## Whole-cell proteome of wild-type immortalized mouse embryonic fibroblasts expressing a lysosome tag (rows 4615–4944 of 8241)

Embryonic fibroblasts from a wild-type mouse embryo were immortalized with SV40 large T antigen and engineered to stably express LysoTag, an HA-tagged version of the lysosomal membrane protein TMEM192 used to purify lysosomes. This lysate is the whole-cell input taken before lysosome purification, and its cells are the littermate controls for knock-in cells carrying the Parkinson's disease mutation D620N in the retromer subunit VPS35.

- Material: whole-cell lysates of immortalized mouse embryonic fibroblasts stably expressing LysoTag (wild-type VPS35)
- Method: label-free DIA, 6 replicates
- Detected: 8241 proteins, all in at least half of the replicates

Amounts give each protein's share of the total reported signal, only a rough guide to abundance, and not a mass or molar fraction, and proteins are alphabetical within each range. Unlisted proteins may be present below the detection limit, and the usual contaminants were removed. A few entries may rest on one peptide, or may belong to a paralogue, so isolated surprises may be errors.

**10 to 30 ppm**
gene name	description
Acss2	Acetyl-coenzyme A synthetase, cytoplasmic
Acvr1	Activin receptor type-1
Adat1	tRNA-specific adenosine deaminase 1
Adck1	AarF domain-containing protein kinase 1
Agfg2	Arf-GAP domain and FG repeat-containing protein 2
Ak5	Adenylate kinase isoenzyme 5
Akr1b7/Akr1b8	Aldo-keto reductase family 1 member B7
Akt2	RAC-beta serine/threonine-protein kinase
Alg14	UDP-N-acetylglucosamine transferase subunit ALG14
Ammecr1l/Ammecr1	AMMECR1-like protein
Ankrd46	Ankyrin repeat domain-containing protein 46
Antkmt	Adenine nucleotide translocase lysine N-methyltransferase
Aph1a	Gamma-secretase subunit APH-1A
Arhgap10	Rho GTPase-activating protein 10
Arhgef25	Rho guanine nucleotide exchange factor 25
Arl6	ADP-ribosylation factor-like protein 6
Armcx3	Armadillo repeat-containing X-linked protein 3
Aspn	Asporin
Atad5	ATPase family AAA domain-containing protein 5
Atg2b	Autophagy-related protein 2 homolog B
Atm	Serine-protein kinase ATM
Atn1	Atrophin-1
Atp8a1	Phospholipid-transporting ATPase IA
Atr	Serine/threonine-protein kinase ATR
B3galnt1	UDP-GalNAc:beta-1,3-N-acetylgalactosaminyltransferase 1
Bace1	Beta-secretase 1
Bcap29	B-cell receptor-associated protein 29
Bet1	BET1 homolog
Bicc1	Protein bicaudal C homolog 1
Bloc1s3	Biogenesis of lysosome-related organelles complex 1 subunit 3
Brwd3/Phip/Brwd1	Bromodomain and WD repeat-containing protein 3
C1qtnf5	Complement C1q tumor necrosis factor-related protein 5
C3	Complement C3
Cab39l	Calcium-binding protein 39-like
Camlg	Guided entry of tail-anchored proteins factor CAMLG
Caskin2	Caskin-2
Cbx8	Chromobox protein homolog 8
Ccdc80	Coiled-coil domain-containing protein 80
Ccna2	Cyclin-A2
Ccnt1	Cyclin-T1
Ccny	Cyclin-Y
Cdkn1b	Cyclin-dependent kinase inhibitor 1B
Celsr3	Cadherin EGF LAG seven-pass G-type receptor 3
Cep131	Centrosomal protein of 131 kDa
Cetn1/Cetn2	Centrin-1
Cetn2	Centrin-2
Chchd1	Small ribosomal subunit protein mS37
Chid1	Chitinase domain-containing protein 1
Chmp1b2	Charged multivesicular body protein 1B2
Cmtm3	CKLF-like MARVEL transmembrane domain-containing protein 3
Cnot7	CCR4-NOT transcription complex subunit 7
Cog6	Conserved oligomeric Golgi complex subunit 6
Cog8	Conserved oligomeric Golgi complex subunit 8
Commd1	COMM domain-containing protein 1
Commd10	COMM domain-containing protein 10
Coq3	Ubiquinone biosynthesis O-methyltransferase, mitochondrial
Coq8b	Atypical kinase COQ8B, mitochondrial
Cox14	Cytochrome c oxidase assembly protein COX14
Cox16	Cytochrome c oxidase assembly protein COX16 homolog, mitochondrial
Cpq	Carboxypeptidase Q
Cript	Cysteine-rich PDZ-binding protein
Cryzl1	Quinone oxidoreductase-like protein 1
Csf1	Macrophage colony-stimulating factor 1
Ctdnep1	CTD nuclear envelope phosphatase 1
Ctu1	Cytoplasmic tRNA 2-thiolation protein 1
Cuedc2	CUE domain-containing protein 2
Custos	Protein CUSTOS
Cxxc1	CXXC-type zinc finger protein 1
Dars2	Aspartate--tRNA ligase, mitochondrial
Dcaf5	DDB1- and CUL4-associated factor 5
Ddhd2	Triacylglycerol hydrolase DDHD2
Ddx49	Probable ATP-dependent RNA helicase DDX49
Dhrs3	Short-chain dehydrogenase/reductase 3
Dhx33	ATP-dependent RNA helicase DHX33
Diablo	Diablo IAP-binding mitochondrial protein
Dlgap4	Disks large-associated protein 4
Dlk1	Protein delta homolog 1
Dnaaf5	Dynein axonemal assembly factor 5
Dnajc17	DnaJ homolog subfamily C member 17
Dock11	Dedicator of cytokinesis protein 11
Dph6	Diphthine--ammonia ligase
Dpp8	Dipeptidyl peptidase 8
Dynlt3	Dynein light chain Tctex-type 3
E2f4	Transcription factor E2F4
Ears2	Nondiscriminating glutamyl-tRNA synthetase EARS2, mitochondrial
Ebf3/Ebf2/Ebf1	Transcription factor COE3
Eef1akmt1	EEF1A lysine methyltransferase 1
Efna5	Ephrin-A5
Egln1	Egl nine homolog 1
Elf1	ETS-related transcription factor Elf-1
Elp6	Elongator complex protein 6
Eml4	Echinoderm microtubule-associated protein-like 4
Endog	Endonuclease G, mitochondrial
Ephb2	Ephrin type-B receptor 2
Erf	ETS domain-containing transcription factor ERF
Etfrf1	Electron transfer flavoprotein regulatory factor 1
Extl2	Exostosin-like 2
Extl3	Exostosin-like 3
Fah	Fumarylacetoacetase
Fam114a2	Protein FAM114A2
Fam133b	Protein FAM133B
Fbxl20	F-box/LRR-repeat protein 20
Fbxo28	F-box only protein 28
Fbxo3	F-box only protein 3
Fgfr1/Fgfr2	Fibroblast growth factor receptor 1
Fgfr2	Fibroblast growth factor receptor 2
Flrt2	Leucine-rich repeat transmembrane protein FLRT2
Fnbp1	Formin-binding protein 1
Galnt10	Polypeptide N-acetylgalactosaminyltransferase 10
Galnt7	N-acetylgalactosaminyltransferase 7
Gins1	DNA replication complex GINS protein PSF1
Glce	D-glucuronyl C5-epimerase
Gmeb2	Glucocorticoid modulatory element-binding protein 2
Golga1	Golgin subfamily A member 1
Golm1	Golgi membrane protein 1
Golm2	Protein GOLM2
Gorasp1	Golgi reassembly-stacking protein 1
Gpatch11	G patch domain-containing protein 11
Gpatch4	G patch domain-containing protein 4
Grk6	G protein-coupled receptor kinase 6
Gxylt1	Glucoside xylosyltransferase 1
Hacd2	Very-long-chain (3R)-3-hydroxyacyl-CoA dehydratase 2
Haus3	HAUS augmin-like complex subunit 3
Haus5	HAUS augmin-like complex subunit 5
Hax1	HCLS1-associated protein X-1
Hbs1l	HBS1-like protein
Hdhd3	Haloacid dehalogenase-like hydrolase domain-containing protein 3
Hebp1	Heme-binding protein 1
Hmces	Abasic site processing protein HMCES
Homer3	Homer protein homolog 3
Hpf1	Histone PARylation factor 1
Hspb6	Heat shock protein beta-6
Hycc1	Hyccin
Icmt	Protein-S-isoprenylcysteine O-methyltransferase
Ids	Iduronate 2-sulfatase
Ifngr1	Interferon gamma receptor 1
Ift22	Intraflagellar transport protein 22 homolog
Igsf3	Immunoglobulin superfamily member 3
Il11ra1	Interleukin-11 receptor subunit alpha-1
Ino80	Chromatin-remodeling ATPase INO80
Inpp1	Inositol polyphosphate 1-phosphatase
Inpp5b	Type II inositol 1,4,5-trisphosphate 5-phosphatase
Ipo13	Importin-13
Iqsec3/Iqsec2/Iqsec1	IQ motif and SEC7 domain-containing protein 3
Isca2	Iron-sulfur cluster assembly 2 homolog, mitochondrial
Kdelr1	ER lumen protein-retaining receptor 1
Kif15	Kinesin-like protein KIF15
Kri1	Protein KRI1 homolog
Leng1	Leukocyte receptor cluster member 1 homolog
Lias	Lipoyl synthase, mitochondrial
Limd1	LIM domain-containing protein 1
Lman2l	VIP36-like protein
Lpar1	Lysophosphatidic acid receptor 1
Lrch1	Leucine-rich repeat and calponin homology domain-containing protein 1
Lrrc41	Leucine-rich repeat-containing protein 41
Lzts2	Leucine zipper putative tumor suppressor 2
Mad2l1bp	MAD2L1-binding protein
Mafg	Transcription factor MafG
Manba	Beta-mannosidase
Map3k2/Map3k3	Mitogen-activated protein kinase kinase kinase 2
Map3k3	Mitogen-activated protein kinase kinase kinase 3
Map3k7	Mitogen-activated protein kinase kinase kinase 7
Mapre2	Microtubule-associated protein RP/EB family member 2
Mapre3	Microtubule-associated protein RP/EB family member 3
Mark2	Serine/threonine-protein kinase MARK2
Mcee	Methylmalonyl-CoA epimerase, mitochondrial
Med15	Mediator of RNA polymerase II transcription subunit 15
Med27	Mediator of RNA polymerase II transcription subunit 27
Mef2a/Mef2d	Myocyte-specific enhancer factor 2A
Metap1d	Methionine aminopeptidase 1D, mitochondrial
Mettl2	tRNA N(3)-cytidine methyltransferase METTL2
Mex3c/Mex3d/Mex3b	RNA-binding E3 ubiquitin-protein ligase MEX3C
Mga	MAX gene-associated protein
Mgrn1	E3 ubiquitin-protein ligase MGRN1
Mob2	MOB kinase activator 2
Mpdz	Multiple PDZ domain protein
Mphosph8	M-phase phosphoprotein 8
Mrpl30	Large ribosomal subunit protein uL30m
Mrpl54	Large ribosomal subunit protein mL54
Msi2	RNA-binding protein Musashi homolog 2
Msl1	Male-specific lethal 1 homolog
mt-Nd2	NADH-ubiquinone oxidoreductase chain 2
Mtcl2	Microtubule cross-linking factor 2
Mtfr1l	Mitochondrial fission regulator 1-like
Mtif2	Translation initiation factor IF-2, mitochondrial
Mtmr10	Myotubularin-related protein 10
Mtpn	Myotrophin
Myo1b	Unconventional myosin-Ib
Naa16	N-alpha-acetyltransferase 16, NatA auxiliary subunit
Nadk	NAD kinase
Ndufaf3	NADH dehydrogenase [ubiquinone] 1 alpha subcomplex assembly factor 3
Ndufaf6	NADH dehydrogenase (ubiquinone) complex I, assembly factor 6
Nfat5	Nuclear factor of activated T-cells 5
Nherf2	Na(+)/H(+) exchange regulatory cofactor NHE-RF2
Nhlrc3	NHL repeat-containing protein 3
Nit1	Deaminated glutathione amidase
Nkap	NF-kappa-B-activating protein
Nme7	Nucleoside diphosphate kinase homolog 7
Nom1	Nucleolar MIF4G domain-containing protein 1
Nrk	Nik-related protein kinase
Nsun4	5-cytosine rRNA methyltransferase NSUN4
Ogfod3	2-oxoglutarate and iron-dependent oxygenase domain-containing protein 3
Oxsm	3-oxoacyl-[acyl-carrier-protein] synthase, mitochondrial
P01843	Ig lambda-1 chain C region
P3h2	Prolyl 3-hydroxylase 2
Pacs1	Phosphofurin acidic cluster sorting protein 1
Pacsin3	Protein kinase C and casein kinase II substrate protein 3
Parl	Presenilin-associated rhomboid-like protein, mitochondrial
Pcdhb6	Protocadherin beta-6
Pdzd8	PDZ domain-containing protein 8
Phc3	Polyhomeotic-like protein 3
Phlda3	Pleckstrin homology-like domain family A member 3
Pigu	GPI-anchor transamidase component PIGU
Pip4k2b	Phosphatidylinositol 5-phosphate 4-kinase type-2 beta
Pisd	Phosphatidylserine decarboxylase proenzyme, mitochondrial
Pitpnm1	Membrane-associated phosphatidylinositol transfer protein 1
Polr1has	RNA polymerase I subunit H
Polr3f	DNA-directed RNA polymerase III subunit RPC6
Pomgnt1	Protein O-linked-mannose beta-1,2-N-acetylglucosaminyltransferase 1
Ppp1r21	Protein phosphatase 1 regulatory subunit 21
Ppp6r1	Serine/threonine-protein phosphatase 6 regulatory subunit 1
Ppp6r2	Serine/threonine-protein phosphatase 6 regulatory subunit 2
Procr	Endothelial protein C receptor
Psmd10	26S proteasome non-ATPase regulatory subunit 10
Ptpmt1	Phosphatidylglycerophosphatase and protein-tyrosine phosphatase 1
Ptprk	Receptor-type tyrosine-protein phosphatase kappa
Ptprm	Receptor-type tyrosine-protein phosphatase mu
Pts	6-pyruvoyl tetrahydrobiopterin synthase
Q3TEI4	Uncharacterized protein C15orf39 homolog
Q9CR55	UPF0547 protein C16orf87 homolog
Q9CWU4	UPF0690 protein C1orf52 homolog
Q9CYI0	Protein Njmu-R1
Qsox1	Sulfhydryl oxidase 1
R3hdm2	R3H domain-containing protein 2
Rabep1	Rab GTPase-binding effector protein 1
Rabep2	Rab GTPase-binding effector protein 2
Rad51	DNA repair protein RAD51 homolog 1
Rad54b	DNA repair and recombination protein RAD54B
Ralbp1	RalA-binding protein 1
Ralgapb	Ral GTPase-activating protein subunit beta
Ramac	RNA guanine-N7 methyltransferase activating subunit
Rdh10	Retinol dehydrogenase 10
Reck	Reversion-inducing cysteine-rich protein with Kazal motifs
Rhbdd1	Rhomboid-related protein 4
Rhod	Rho-related GTP-binding protein RhoD
Riok2	Serine/threonine-protein kinase RIO2
Riok3	Serine/threonine-protein kinase RIO3
Rnf167	E3 ubiquitin-protein ligase RNF167
Rxra	Retinoic acid receptor RXR-alpha
Saysd1	SAYSvFN domain-containing protein 1
Sec14l1	SEC14-like protein 1
Senp1	Sentrin-specific protease 1
Senp7	Sentrin-specific protease 7
Serpine2	Glia-derived nexin
Sfswap	Splicing factor, suppressor of white-apricot homolog
Sh3bp4	SH3 domain-binding protein 4
Sh3d21	SH3 domain-containing protein 21
Siae	Sialate O-acetylesterase
Sidt2	SID1 transmembrane family member 2
Slc15a4	Solute carrier family 15 member 4
Slc1a4	Neutral amino acid transporter A
Slc25a17	Peroxisomal membrane protein PMP34
Slc25a32	Solute carrier family 25 member 32
Slc25a40	Mitochondrial glutathione transporter SLC25A40
Slc25a51	Mitochondrial nicotinamide adenine dinucleotide transporter SLC25A51
Slc30a5	Proton-coupled zinc antiporter SLC30A5
Slc30a9	Proton-coupled zinc antiporter SLC30A9, mitochondrial
Slc35a2	UDP-galactose translocator
Slc35e1	Solute carrier family 35 member E1
Slc39a11	Zinc transporter ZIP11
Slc7a6os	Probable RNA polymerase II nuclear localization protein SLC7A6OS
Slc9a1	Sodium/hydrogen exchanger 1
Slu7	Pre-mRNA-splicing factor SLU7
Smg8	Nonsense-mediated mRNA decay factor SMG8
Snx16	Sorting nexin-16
Stam	Signal transducing adapter molecule 1
Stambp	STAM-binding protein
Steap2	Metalloreductase STEAP2
Stk38	Serine/threonine-protein kinase 38
Stx2	Syntaxin-2
Syap1	Synapse-associated protein 1
Syne1	Nesprin-1
Taco1	Translational activator of cytochrome c oxidase 1
Taf12	Transcription initiation factor TFIID subunit 12
Taok3	Serine/threonine-protein kinase TAO3
Tbce	Tubulin-specific chaperone E
Tbpl1	TATA box-binding protein-like 1
Tcaf1	TRPM8 channel-associated factor 1
Tcf4	Transcription factor 4
Terf2	Telomeric repeat-binding factor 2
Thg1l	Probable tRNA(His) guanylyltransferase
Thumpd3	tRNA (guanine(6)-N(2))-methyltransferase THUMP3
Timmdc1	Complex I assembly factor TIMMDC1, mitochondrial
Tkfc	Triokinase/FMN cyclase
Tle1	Transducin-like enhancer protein 1
Tmem168	Transmembrane protein 168
Tnrc6a	Trinucleotide repeat-containing gene 6A protein
Tox/Tox4	Thymocyte selection-associated high mobility group box protein TOX
Tprg1l	Tumor protein p63-regulated gene 1-like protein
Tprkb	EKC/KEOPS complex subunit Tprkb
Trabd	TraB domain-containing protein
Tram2	Translocating chain-associated membrane protein 2
Trim33	E3 ubiquitin-protein ligase TRIM33
Tsc2	Tuberin
Tsc22d1/Tsc22d4	TSC22 domain family protein 1
Tspan9	Tetraspanin-9
Ttc4	Tetratricopeptide repeat protein 4
Ttk	Dual specificity protein kinase TTK
Ubl7	Ubiquitin-like protein 7
Ubqln4	Ubiquilin-4
Ubr7	Putative E3 ubiquitin-protein ligase UBR7
Uqcc1	Ubiquinol-cytochrome c reductase complex assembly factor 1
Uqcrh	Cytochrome b-c1 complex subunit 6, mitochondrial
Usp34	Ubiquitin carboxyl-terminal hydrolase 34
Vars2	Valine--tRNA ligase, mitochondrial
Vma12	Vacuolar ATPase assembly protein VMA12
Wars2	Tryptophan--tRNA ligase, mitochondrial
Washc3	WASH complex subunit 3
Wbp4	WW domain-binding protein 4
Wdfy3	WD repeat and FYVE domain-containing protein 3
Wipf2	WAS/WASL-interacting protein family member 2
Xpnpep3	Xaa-Pro aminopeptidase 3
Yju2	Splicing factor YJU2
Ythdc2	3'-5' RNA helicase YTHDC2
Zcchc24	Zinc finger CCHC domain-containing protein 24
Zfand3	AN1-type zinc finger protein 3
Zfand6	AN1-type zinc finger protein 6
Zfyve26	Zinc finger FYVE domain-containing protein 26
Znf281	Zinc finger protein 281
Zswim8	Zinc finger SWIM domain-containing protein 8